# At1g11480 – Eukaryotic translation initiation factor-like protein, Arabidopsis thaliana

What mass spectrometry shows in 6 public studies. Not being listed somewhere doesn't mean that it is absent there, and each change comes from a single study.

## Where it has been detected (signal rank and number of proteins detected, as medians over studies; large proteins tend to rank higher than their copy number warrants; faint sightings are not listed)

- seedling [rank 2300 of 5800 (3 studies, 2200 to 4300)]
- seed [rank 5000 of 7800 (1 study)]

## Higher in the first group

- seeds of Arabidopsis thaliana accession Cvi-0 vs seeds of Arabidopsis thaliana accession Col-0 | Cvi-0 vs Col-0, imbibed seeds, polysomal fraction | 3.5-fold (n=3)

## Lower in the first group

- whole seedlings of Arabidopsis thaliana Col-0 grown 3 days in the dark | 24 h white light vs 0 h (etiolated) | 1.7-fold (n=3)
- whole seedlings of Arabidopsis thaliana Col-0 grown 3 days in the dark | 72 h white light vs 0 h (etiolated) | 1.6-fold (n=3)

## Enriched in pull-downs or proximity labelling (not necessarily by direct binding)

- transgenic Arabidopsis thaliana seedlings expressing TurboID fusions, grown 16 days on 14N or 15N medium | BIN2-YFP-TurboID vs YFP-YFP-TurboID proximity labeling | 12-fold (n=2)